Title: Danio rerio Intermembrane lipid transfer protein VPS13C isoform X1 (vps13c)

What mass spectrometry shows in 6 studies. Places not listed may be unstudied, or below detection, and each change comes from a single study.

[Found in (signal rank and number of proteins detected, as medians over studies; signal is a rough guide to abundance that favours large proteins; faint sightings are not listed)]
  sperm [no. 1400 of 4700 (1 study)]
  gastrointestinal tract [no. 900 of 1700 (1 study)]
  atrium [no. 1900 of 5300 (1 study)]
  ventricle [no. 2000 of 5000 (1 study)]
  larva [no. 2600 of 6000 (1 study)]
  PAC2 cells [no. 4000 of 6400 (1 study)]

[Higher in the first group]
  bbs1 knockout vs wild type, in whole eyes of adult zebrafish: quantified only in bbs1 knockout (n=4)